## Mus musculus Tceal1 (Transcription elongation factor A protein-like 1)

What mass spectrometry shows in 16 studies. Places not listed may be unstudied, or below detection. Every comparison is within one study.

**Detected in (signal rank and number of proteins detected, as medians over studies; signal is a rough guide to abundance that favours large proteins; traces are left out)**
glomerulus; no. 3000 of 6300 (1 study)
brain; no. 3800 of 8000 (4 studies, 1800 to 6900)
embryo head; no. 3900 of 7400 (1 study)
retina; no. 3300 of 4800 (3 studies, 1400 to 3500)
microglia; no. 4000 of 7000 (1 study)
cortical neurons; no. 4400 of 7000 (2 studies, 3300 to 5600)
cerebral cortex; no. 4400 of 6800 (1 study)
hippocampus; no. 5500 of 8400 (1 study)

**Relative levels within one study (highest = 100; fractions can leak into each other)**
fractions of neural stem cells: cytosol 100, whole 48

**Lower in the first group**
primary cortical neurons cultured from E16.5 C57BL/6 mouse embryos; NMDA-induced chemical LTD vs untreated: 1.5× (n=4)

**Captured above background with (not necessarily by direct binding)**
biotin-phenol proximity-labeled streptavidin pull-downs from AAV-infected primary mouse cortical neurons; APEX2-CDK3 proximity labeling vs control AAV: quantified only in APEX2-CDK3 (n=3)